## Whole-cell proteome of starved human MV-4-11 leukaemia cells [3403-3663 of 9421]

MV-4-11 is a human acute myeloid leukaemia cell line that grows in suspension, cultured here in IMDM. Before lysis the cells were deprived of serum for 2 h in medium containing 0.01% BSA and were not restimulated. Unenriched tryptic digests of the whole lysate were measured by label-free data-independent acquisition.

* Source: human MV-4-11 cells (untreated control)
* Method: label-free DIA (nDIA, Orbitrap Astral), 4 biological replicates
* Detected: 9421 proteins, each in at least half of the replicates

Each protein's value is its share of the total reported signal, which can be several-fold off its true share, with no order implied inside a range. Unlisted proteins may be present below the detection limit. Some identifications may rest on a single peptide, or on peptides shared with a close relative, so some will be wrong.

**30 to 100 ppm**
{"Gene": "AAK1", "Description": "AP2-associated protein kinase 1"}
{"Gene": "ABT1", "Description": "Activator of basal transcription 1"}
{"Gene": "ACOT9", "Description": "Acyl-coenzyme A thioesterase 9, mitochondrial"}
{"Gene": "ACSF3", "Description": "Malonate--CoA ligase ACSF3, mitochondrial"}
{"Gene": "ACSL6", "Description": "Long-chain-fatty-acid--CoA ligase 6"}
{"Gene": "ADNP", "Description": "Activity-dependent neuroprotector homeobox protein"}
{"Gene": "AFDN", "Description": "Afadin"}
{"Gene": "AFG2A", "Description": "ATPase family gene 2 protein homolog A"}
{"Gene": "AGAP2", "Description": "Arf-GAP with GTPase, ANK repeat and PH domain-containing protein 2"}
{"Gene": "AGO2", "Description": "Protein argonaute-2"}
{"Gene": "AGPAT5", "Description": "1-acyl-sn-glycerol-3-phosphate acyltransferase epsilon"}
{"Gene": "AK4", "Description": "Adenylate kinase 4, mitochondrial"}
{"Gene": "ALDH1L2", "Description": "Mitochondrial 10-formyltetrahydrofolate dehydrogenase"}
{"Gene": "ALG1", "Description": "Chitobiosyldiphosphodolichol beta-mannosyltransferase"}
{"Gene": "ANAPC1", "Description": "Anaphase-promoting complex subunit 1"}
{"Gene": "ANAPC5", "Description": "Anaphase-promoting complex subunit 5"}
{"Gene": "AP4S1", "Description": "AP-4 complex subunit sigma-1"}
{"Gene": "APAF1", "Description": "Apoptotic protease-activating factor 1"}
{"Gene": "APOBEC3F", "Description": "DNA dC->dU-editing enzyme APOBEC-3F"}
{"Gene": "APOOL", "Description": "MICOS complex subunit MIC27"}
{"Gene": "ARHGEF7", "Description": "Rho guanine nucleotide exchange factor 7"}
{"Gene": "ASF1B", "Description": "Histone chaperone ASF1B"}
{"Gene": "ASL", "Description": "Argininosuccinate lyase"}
{"Gene": "ATAD2B", "Description": "ATPase family AAA domain-containing protein 2B"}
{"Gene": "ATM", "Description": "Serine-protein kinase ATM"}
{"Gene": "ATP5F1E/ATP5F1EP2", "Description": "ATP synthase F(1) complex subunit epsilon, mitochondrial"}
{"Gene": "AVL9", "Description": "Late secretory pathway protein AVL9 homolog"}
{"Gene": "BAG3", "Description": "BAG family molecular chaperone regulator 3"}
{"Gene": "BAK1", "Description": "Bcl-2 homologous antagonist/killer"}
{"Gene": "BPI", "Description": "Bactericidal permeability-increasing protein"}
{"Gene": "BRD1", "Description": "Bromodomain-containing protein 1"}
{"Gene": "BRK1", "Description": "Protein BRICK1"}
{"Gene": "C19orf53", "Description": "Leydig cell tumor 10 kDa protein homolog"}
{"Gene": "C1D", "Description": "Nuclear nucleic acid-binding protein C1D"}
{"Gene": "CC2D1A", "Description": "Coiled-coil and C2 domain-containing protein 1A"}
{"Gene": "CCDC134", "Description": "Coiled-coil domain-containing protein 134"}
{"Gene": "CCDC97", "Description": "Coiled-coil domain-containing protein 97"}
{"Gene": "CCZ1B/CCZ1", "Description": "Vacuolar fusion protein CCZ1 homolog B"}
{"Gene": "CD180", "Description": "CD180 antigen"}
{"Gene": "CD99L2", "Description": "CD99 antigen-like protein 2"}
{"Gene": "CDC123", "Description": "Translation initiation factor eIF2 assembly protein"}
{"Gene": "CDC34", "Description": "Ubiquitin-conjugating enzyme E2 R1"}
{"Gene": "CDK7", "Description": "Cyclin-dependent kinase 7"}
{"Gene": "CENPV", "Description": "Centromere protein V"}
{"Gene": "CEP250", "Description": "Centrosome-associated protein CEP250"}
{"Gene": "CHP1", "Description": "Calcineurin B homologous protein 1"}
{"Gene": "CIP2A", "Description": "Protein CIP2A"}
{"Gene": "CKAP4", "Description": "Cytoskeleton-associated protein 4"}
{"Gene": "CLASP2", "Description": "CLIP-associating protein 2"}
{"Gene": "CLN6", "Description": "Ceroid-lipofuscinosis neuronal protein 6"}
{"Gene": "CLP1", "Description": "Polyribonucleotide 5'-hydroxyl-kinase Clp1"}
{"Gene": "CMTM3", "Description": "CKLF-like MARVEL transmembrane domain-containing protein 3"}
{"Gene": "CNBP", "Description": "CCHC-type zinc finger nucleic acid binding protein"}
{"Gene": "CNOT11", "Description": "CCR4-NOT transcription complex subunit 11"}
{"Gene": "CNOT6", "Description": "CCR4-NOT transcription complex subunit 6"}
{"Gene": "CRNKL1", "Description": "Crooked neck-like protein 1"}
{"Gene": "CST7", "Description": "Cystatin-F"}
{"Gene": "CTU2", "Description": "Cytoplasmic tRNA 2-thiolation protein 2"}
{"Gene": "CUTC", "Description": "Copper homeostasis protein cutC homolog"}
{"Gene": "CUX1", "Description": "Homeobox protein cut-like 1"}
{"Gene": "CWC22", "Description": "Pre-mRNA-splicing factor CWC22 homolog"}
{"Gene": "DCAF7", "Description": "DDB1- and CUL4-associated factor 7"}
{"Gene": "DCLRE1A", "Description": "DNA cross-link repair 1A protein"}
{"Gene": "DDX20", "Description": "Probable ATP-dependent RNA helicase DDX20"}
{"Gene": "DDX31", "Description": "ATP-dependent DNA helicase DDX31"}
{"Gene": "DDX55", "Description": "ATP-dependent RNA helicase DDX55"}
{"Gene": "DENND3", "Description": "DENN domain-containing protein 3"}
{"Gene": "DMAP1", "Description": "DNA methyltransferase 1-associated protein 1"}
{"Gene": "DNAAF10", "Description": "Dynein axonemal assembly factor 10"}
{"Gene": "DPYD", "Description": "Dihydropyrimidine dehydrogenase [NADP(+)]"}
{"Gene": "DPYSL4", "Description": "Dihydropyrimidinase-related protein 4"}
{"Gene": "EI24", "Description": "Etoposide-induced protein 2.4 homolog"}
{"Gene": "EIF4E2", "Description": "Eukaryotic translation initiation factor 4E type 2"}
{"Gene": "ELL", "Description": "RNA polymerase II elongation factor ELL"}
{"Gene": "ELP6", "Description": "Elongator complex protein 6"}
{"Gene": "ESF1", "Description": "ESF1 homolog"}
{"Gene": "EVI2B", "Description": "Protein EVI2B"}
{"Gene": "EXOC8", "Description": "Exocyst complex component 8"}
{"Gene": "FBXL12", "Description": "F-box/LRR-repeat protein 12"}
{"Gene": "FER1L4", "Description": "Fer-1-like protein 4"}
{"Gene": "FGD3", "Description": "FYVE, RhoGEF and PH domain-containing protein 3"}
{"Gene": "FRYL", "Description": "Protein furry homolog-like"}
{"Gene": "FUCA2", "Description": "Plasma alpha-L-fucosidase"}
{"Gene": "GBA1", "Description": "Lysosomal acid glucosylceramidase"}
{"Gene": "GCC1", "Description": "GRIP and coiled-coil domain-containing protein 1"}
{"Gene": "GID8", "Description": "Glucose-induced degradation protein 8 homolog"}
{"Gene": "GINS4", "Description": "DNA replication complex GINS protein SLD5"}
{"Gene": "GK", "Description": "Glycerol kinase"}
{"Gene": "GOLPH3L", "Description": "Golgi phosphoprotein 3-like"}
{"Gene": "GON7", "Description": "EKC/KEOPS complex subunit GON7"}
{"Gene": "GOPC", "Description": "Golgi-associated PDZ and coiled-coil motif-containing protein"}
{"Gene": "GPHN", "Description": "Gephyrin"}
{"Gene": "GSTZ1", "Description": "Maleylacetoacetate isomerase"}
{"Gene": "GTF3C1", "Description": "General transcription factor 3C polypeptide 1"}
{"Gene": "GTF3C2", "Description": "General transcription factor 3C polypeptide 2"}
{"Gene": "GTF3C3", "Description": "General transcription factor 3C polypeptide 3"}
{"Gene": "GTPBP1", "Description": "GTP-binding protein 1"}
{"Gene": "HCFC2", "Description": "Host cell factor 2"}
{"Gene": "HIKESHI", "Description": "Protein Hikeshi"}
{"Gene": "HOMER3", "Description": "Homer protein homolog 3"}
{"Gene": "INPP5F", "Description": "Phosphatidylinositide phosphatase SAC2"}
{"Gene": "INTS1", "Description": "Integrator complex subunit 1"}
{"Gene": "INTS12", "Description": "Integrator complex subunit 12"}
{"Gene": "INTS3", "Description": "Integrator complex subunit 3"}
{"Gene": "ITGA5", "Description": "Integrin alpha-5"}
{"Gene": "JMJD6", "Description": "Bifunctional arginine demethylase and lysyl-hydroxylase JMJD6"}
{"Gene": "KDELR1", "Description": "ER lumen protein-retaining receptor 1"}
{"Gene": "KIF22", "Description": "Kinesin-like protein KIF22"}
{"Gene": "LAT2", "Description": "Linker for activation of T-cells family member 2"}
{"Gene": "LIMS1", "Description": "LIM and senescent cell antigen-like-containing domain protein 1"}
{"Gene": "LIN7C", "Description": "Protein lin-7 homolog C"}
{"Gene": "LPCAT1", "Description": "Lysophosphatidylcholine acyltransferase 1"}
{"Gene": "LPCAT3", "Description": "Lysophospholipid acyltransferase 5"}
{"Gene": "LRCH4", "Description": "Leucine-rich repeat and calponin homology domain-containing protein 4"}
{"Gene": "LTN1", "Description": "E3 ubiquitin-protein ligase listerin"}
{"Gene": "LYRM4", "Description": "LYR motif-containing protein 4"}
{"Gene": "LZTFL1", "Description": "Leucine zipper transcription factor-like protein 1"}
{"Gene": "MAD1L1", "Description": "Mitotic spindle assembly checkpoint protein MAD1"}
{"Gene": "MAP4K1", "Description": "Mitogen-activated protein kinase kinase kinase kinase 1"}
{"Gene": "MAPKAPK3", "Description": "MAP kinase-activated protein kinase 3"}
{"Gene": "MARCHF5", "Description": "E3 ubiquitin-protein ligase MARCHF5"}
{"Gene": "MAU2", "Description": "MAU2 chromatid cohesion factor homolog"}
{"Gene": "MBLAC2", "Description": "Acyl-coenzyme A thioesterase MBLAC2"}
{"Gene": "MECP2", "Description": "Methyl-CpG-binding protein 2"}
{"Gene": "MED23", "Description": "Mediator of RNA polymerase II transcription subunit 23"}
{"Gene": "MIA3", "Description": "Transport and Golgi organization protein 1 homolog"}
{"Gene": "MIPEP", "Description": "Mitochondrial intermediate peptidase"}
{"Gene": "MOB1A", "Description": "MOB kinase activator 1A"}
{"Gene": "MOB3A", "Description": "MOB kinase activator 3A"}
{"Gene": "MORC2", "Description": "ATPase MORC2"}
{"Gene": "MPC2", "Description": "Mitochondrial pyruvate carrier 2"}
{"Gene": "MPP1", "Description": "55 kDa erythrocyte membrane protein"}
{"Gene": "MROH1", "Description": "Maestro heat-like repeat-containing protein family member 1"}
{"Gene": "MRPL27", "Description": "Large ribosomal subunit protein bL27m"}
{"Gene": "MRPL57", "Description": "Large ribosomal subunit protein mL63"}
{"Gene": "MRPS30", "Description": "Large ribosomal subunit protein mL65"}
{"Gene": "MRPS5", "Description": "Small ribosomal subunit protein uS5m"}
{"Gene": "MSTO1", "Description": "Protein misato homolog 1"}
{"Gene": "MT-CO1", "Description": "Cytochrome c oxidase subunit 1"}
{"Gene": "MTA3", "Description": "Metastasis-associated protein MTA3"}
{"Gene": "MTHFSD", "Description": "Methenyltetrahydrofolate synthase domain-containing protein"}
{"Gene": "MTM1", "Description": "Myotubularin"}
{"Gene": "MTMR6", "Description": "Phosphatidylinositol-3,5-bisphosphate 3-phosphatase MTMR6"}
{"Gene": "MYBPH", "Description": "Myosin-binding protein H"}
{"Gene": "NARS2", "Description": "Asparaginyl-tRNA synthetase"}
{"Gene": "NBAS", "Description": "NBAS subunit of NRZ tethering complex"}
{"Gene": "NFYC", "Description": "Nuclear transcription factor Y subunit gamma"}
{"Gene": "NLE1", "Description": "Notchless protein homolog 1"}
{"Gene": "NMI", "Description": "N-myc-interactor"}
{"Gene": "NOP10", "Description": "H/ACA ribonucleoprotein complex subunit 3"}
{"Gene": "NR2C2AP", "Description": "Nuclear receptor 2C2-associated protein"}
{"Gene": "NT5C", "Description": "5'(3')-deoxyribonucleotidase, cytosolic type"}
{"Gene": "NUCKS1", "Description": "Nuclear ubiquitous casein and cyclin-dependent kinase substrate 1"}
{"Gene": "NUDCD3", "Description": "NudC domain-containing protein 3"}
{"Gene": "OSBPL5", "Description": "Oxysterol-binding protein-related protein 5"}
{"Gene": "PARD6G", "Description": "Partitioning defective 6 homolog gamma"}
{"Gene": "PARL", "Description": "Presenilin-associated rhomboid-like protein, mitochondrial"}
{"Gene": "PBXIP1", "Description": "Pre-B-cell leukemia transcription factor-interacting protein 1"}
{"Gene": "PC", "Description": "Pyruvate carboxylase, mitochondrial"}
{"Gene": "PCCA", "Description": "Propionyl-CoA carboxylase alpha chain, mitochondrial"}
{"Gene": "PCYT1A", "Description": "Choline-phosphate cytidylyltransferase A"}
{"Gene": "PDP1", "Description": "[Pyruvate dehydrogenase [acetyl-transferring]]-phosphatase 1, mitochondrial"}
{"Gene": "PELO", "Description": "Protein pelota homolog"}
{"Gene": "PET100", "Description": "Protein PET100 homolog, mitochondrial"}
{"Gene": "PHPT1", "Description": "14 kDa phosphohistidine phosphatase"}
{"Gene": "PIP4P1", "Description": "Type 1 phosphatidylinositol 4,5-bisphosphate 4-phosphatase"}
{"Gene": "PLCH1", "Description": "1-phosphatidylinositol 4,5-bisphosphate phosphodiesterase eta-1"}
{"Gene": "POGZ", "Description": "Pogo transposable element with ZNF domain"}
{"Gene": "POLR2I", "Description": "DNA-directed RNA polymerase II subunit RPB9"}
{"Gene": "PPIF", "Description": "Peptidyl-prolyl cis-trans isomerase F, mitochondrial"}
{"Gene": "PPM1A", "Description": "Protein phosphatase 1A"}
{"Gene": "PRC1", "Description": "Protein regulator of cytokinesis 1"}
{"Gene": "PRKAG2", "Description": "5'-AMP-activated protein kinase subunit gamma-2"}
{"Gene": "PRKAR2B", "Description": "cAMP-dependent protein kinase type II-beta regulatory subunit"}
{"Gene": "PRXL2A", "Description": "Peroxiredoxin-like 2A"}
{"Gene": "PTPN2", "Description": "Tyrosine-protein phosphatase non-receptor type 2"}
{"Gene": "PXMP2", "Description": "Peroxisomal membrane protein 2"}
{"Gene": "RAB44", "Description": "Ras-related protein Rab-44"}
{"Gene": "RABGAP1L", "Description": "Rab GTPase-activating protein 1-like"}
{"Gene": "RABL3", "Description": "Rab-like protein 3"}
{"Gene": "RANBP9", "Description": "Ran-binding protein 9"}
{"Gene": "RBM33", "Description": "RNA-binding protein 33"}
{"Gene": "RBMX2", "Description": "RNA-binding motif protein, X-linked 2"}
{"Gene": "RBX1", "Description": "E3 ubiquitin-protein ligase RBX1"}
{"Gene": "REPS1", "Description": "RalBP1-associated Eps domain-containing protein 1"}
{"Gene": "RMDN3", "Description": "Regulator of microtubule dynamics protein 3"}
{"Gene": "RNASE6", "Description": "Ribonuclease K6"}
{"Gene": "RNF2", "Description": "E3 ubiquitin-protein ligase RING2"}
{"Gene": "RPL22L1", "Description": "Ribosomal protein eL22-like"}
{"Gene": "RPP25L", "Description": "Ribonuclease P protein subunit p25-like protein"}
{"Gene": "RPP38", "Description": "Ribonuclease P protein subunit p38"}
{"Gene": "RPS6KB1", "Description": "Ribosomal protein S6 kinase beta-1"}
{"Gene": "RRAS", "Description": "Ras-related protein R-Ras"}
{"Gene": "RRM2B", "Description": "Ribonucleoside-diphosphate reductase subunit M2 B"}
{"Gene": "RXRA", "Description": "Retinoic acid receptor RXR-alpha"}
{"Gene": "SCARB1", "Description": "Scavenger receptor class B member 1"}
{"Gene": "SCO2", "Description": "Protein SCO2 homolog, mitochondrial"}
{"Gene": "SDAD1", "Description": "Protein SDA1 homolog"}
{"Gene": "SEL1L", "Description": "Protein sel-1 homolog 1"}
{"Gene": "SELENOF", "Description": "Selenoprotein F"}
{"Gene": "SELPLG", "Description": "P-selectin glycoprotein ligand 1"}
{"Gene": "SH3GLB2", "Description": "Endophilin-B2"}
{"Gene": "SHC1", "Description": "SHC-transforming protein 1"}
{"Gene": "SLAIN2", "Description": "SLAIN motif-containing protein 2"}
{"Gene": "SLC2A14", "Description": "Solute carrier family 2, facilitated glucose transporter member 14"}
{"Gene": "SLC66A3", "Description": "Solute carrier family 66 member 3"}
{"Gene": "SMARCA2", "Description": "SWI/SNF-related matrix-associated actin-dependent regulator of chromatin subfamily A member 2"}
{"Gene": "SNX4", "Description": "Sorting nexin-4"}
{"Gene": "SRP19", "Description": "Signal recognition particle 19 kDa protein"}
{"Gene": "STX4", "Description": "Syntaxin-4"}
{"Gene": "STX6", "Description": "Syntaxin-6"}
{"Gene": "SUGP2", "Description": "SURP and G-patch domain-containing protein 2"}
{"Gene": "SURF6", "Description": "Surfeit locus protein 6"}
{"Gene": "TBC1D24", "Description": "TBC1 domain family member 24"}
{"Gene": "TBCC", "Description": "Tubulin-specific chaperone C"}
{"Gene": "TCEA2", "Description": "Transcription elongation factor A protein 2"}
{"Gene": "TCIRG1", "Description": "V-type proton ATPase 116 kDa subunit a 3"}
{"Gene": "TDP1", "Description": "Tyrosyl-DNA phosphodiesterase 1"}
{"Gene": "TELO2", "Description": "Telomere length regulation protein TEL2 homolog"}
{"Gene": "TERF2", "Description": "Telomeric repeat-binding factor 2"}
{"Gene": "TFB1M", "Description": "Dimethyladenosine transferase 1, mitochondrial"}
{"Gene": "TIMM10B", "Description": "Mitochondrial import inner membrane translocase subunit Tim10 B"}
{"Gene": "TIMM29", "Description": "Mitochondrial import inner membrane translocase subunit Tim29"}
{"Gene": "TM9SF1", "Description": "Transmembrane 9 superfamily member 1"}
{"Gene": "TMEM70", "Description": "Transmembrane protein 70, mitochondrial"}
{"Gene": "TOX3", "Description": "TOX high mobility group box family member 3"}
{"Gene": "TRAPPC2L", "Description": "Trafficking protein particle complex subunit 2-like protein"}
{"Gene": "TRIM4", "Description": "E3 ubiquitin-protein ligase TRIM4"}
{"Gene": "TRMT1L", "Description": "tRNA (guanine(27)-N(2))-dimethyltransferase"}
{"Gene": "TRUB1", "Description": "Pseudouridylate synthase TRUB1"}
{"Gene": "TSC22D4", "Description": "TSC22 domain family protein 4"}
{"Gene": "TTC27", "Description": "Tetratricopeptide repeat protein 27"}
{"Gene": "TXNDC9", "Description": "Thioredoxin domain-containing protein 9"}
{"Gene": "TYROBP", "Description": "TYRO protein tyrosine kinase-binding protein"}
{"Gene": "UBE2J1", "Description": "Ubiquitin-conjugating enzyme E2 J1"}
{"Gene": "UBE2R2", "Description": "Ubiquitin-conjugating enzyme E2 R2"}
{"Gene": "UBE4B", "Description": "Ubiquitin conjugation factor E4 B"}
{"Gene": "UBL4A", "Description": "Ubiquitin-like protein 4A"}
{"Gene": "UBL5", "Description": "Ubiquitin-like protein 5"}
{"Gene": "UBR5", "Description": "E3 ubiquitin-protein ligase UBR5"}
{"Gene": "UPF3B", "Description": "Regulator of nonsense transcripts 3B"}
{"Gene": "URB1", "Description": "Nucleolar pre-ribosomal-associated protein 1"}
{"Gene": "URI1", "Description": "Unconventional prefoldin RPB5 interactor 1"}
{"Gene": "USF1", "Description": "Upstream stimulatory factor 1"}
{"Gene": "USP3", "Description": "Ubiquitin carboxyl-terminal hydrolase 3"}
{"Gene": "VPS28", "Description": "Vacuolar protein sorting-associated protein 28 homolog"}
{"Gene": "VPS37A", "Description": "Vacuolar protein sorting-associated protein 37A"}
{"Gene": "WAPL", "Description": "Wings apart-like protein homolog"}
{"Gene": "WDFY4", "Description": "WD repeat- and FYVE domain-containing protein 4"}
{"Gene": "WDHD1", "Description": "WD repeat and HMG-box DNA-binding protein 1"}
{"Gene": "WDR55", "Description": "WD repeat-containing protein 55"}
{"Gene": "WDR81", "Description": "WD repeat-containing protein 81"}
{"Gene": "WDR91", "Description": "WD repeat-containing protein 91"}
{"Gene": "XAB2", "Description": "Pre-mRNA-splicing factor SYF1"}
{"Gene": "XPC", "Description": "DNA repair protein complementing XP-C cells"}
{"Gene": "XPO6", "Description": "Exportin-6"}
{"Gene": "XRCC4", "Description": "DNA repair protein XRCC4"}
{"Gene": "ZC3H4", "Description": "Zinc finger CCCH domain-containing protein 4"}
{"Gene": "ZCCHC8", "Description": "Zinc finger CCHC domain-containing protein 8"}
{"Gene": "ZNF598", "Description": "E3 ubiquitin-protein ligase ZNF598"}
{"Gene": "ZNRD2", "Description": "Protein ZNRD2"}